## trpS (Tryptophan--tRNA ligase) in Akkermansia muciniphila

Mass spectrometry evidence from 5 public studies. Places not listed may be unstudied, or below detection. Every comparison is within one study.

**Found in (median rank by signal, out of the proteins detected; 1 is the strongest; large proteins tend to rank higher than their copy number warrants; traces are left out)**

cultured cells — no. 440 of 1400 (4 studies, 300 to 690)

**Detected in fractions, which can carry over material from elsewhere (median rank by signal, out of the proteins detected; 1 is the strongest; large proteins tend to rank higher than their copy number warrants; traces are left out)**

cultured cells, EV-free supernatant — no. 230 of 1000 (1 study)
cultured cells, extracellular vesicles — no. 280 of 1200 (1 study)